== PKD domain-containing protein (KIAA0319L) in Gallus gallus ==

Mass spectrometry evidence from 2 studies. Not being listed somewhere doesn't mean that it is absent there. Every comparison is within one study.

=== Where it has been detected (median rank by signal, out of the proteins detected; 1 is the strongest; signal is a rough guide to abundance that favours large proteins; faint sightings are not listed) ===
  brain	no. 4300 of 6300 (1 study)

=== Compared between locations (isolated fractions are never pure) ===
  migrasomes (collagen) vs cell body, in Gallus gallus embryo cells: 2.5× higher (n=3)
  migrasomes (trypsin) vs cell body, in Gallus gallus embryo cells: 2.1× higher (n=2)